PE 21:1

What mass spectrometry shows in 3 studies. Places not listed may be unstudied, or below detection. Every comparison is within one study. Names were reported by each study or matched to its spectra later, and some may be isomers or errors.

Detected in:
- basal ganglia (Mus musculus) [2 studies]
- cerebellum (Mus musculus) [2 studies]
- medulla (Mus musculus) [2 studies]
- midbrain (Mus musculus) [2 studies]
- pons (Mus musculus) [2 studies]
- thalamus (Mus musculus) [2 studies]
- dorsal root ganglion (Mus musculus) [1 study]
- sciatic nerve (Mus musculus) [1 study]
- blood plasma (Mus musculus) [1 study]
- cerebral cortex (Mus musculus) [1 study]
- hippocampus (Mus musculus) [1 study]
- hypothalamus (Mus musculus) [1 study]
- olfactory bulb (Mus musculus) [1 study]

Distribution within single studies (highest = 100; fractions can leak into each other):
- Mus musculus: medulla 100, pons 99, thalamus 83, cerebellum 59, down to olfactory bulb 24

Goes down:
- diet reversal to 10% fat vs continued high-fat diet, at 24 weeks — dorsal root ganglia of male C57BL/6 mice — 1.7-fold (n=10)